**Plasmodium falciparum Uncharacterized protein (PF3D7_1016100)**

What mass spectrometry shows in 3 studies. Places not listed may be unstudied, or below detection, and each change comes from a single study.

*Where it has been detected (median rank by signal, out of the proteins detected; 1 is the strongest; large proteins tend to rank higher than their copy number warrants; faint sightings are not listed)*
- cultured cells; no. 1700 of 4200 (1 study)
- stage V gametocytes; no. 1500 of 2300 (1 study)

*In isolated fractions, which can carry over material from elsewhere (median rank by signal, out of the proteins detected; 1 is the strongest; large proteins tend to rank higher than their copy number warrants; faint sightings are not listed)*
- gametocytes, 25-35% sucrose fraction; no. 170 of 1600 (1 study)
- gametocytes, 35-45% sucrose fraction; no. 360 of 1700 (1 study)

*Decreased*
- GID2 knockout vs wild type [Plasmodium falciparum parasites in cultured human red blood cells, whole cell lysate]: 2x (n=5)
- DPL deletion vs wild type, day 6 [Plasmodium falciparum IGP2 gametocytes in cultured human red blood cells]: 6.9x (n=4)
- DPL deletion vs wild type, day 9 [Plasmodium falciparum IGP2 gametocytes in cultured human red blood cells]: 11x (n=4)
- DPL deletion vs wild type, day 12 [Plasmodium falciparum IGP2 gametocytes in cultured human red blood cells]: 12x (n=4)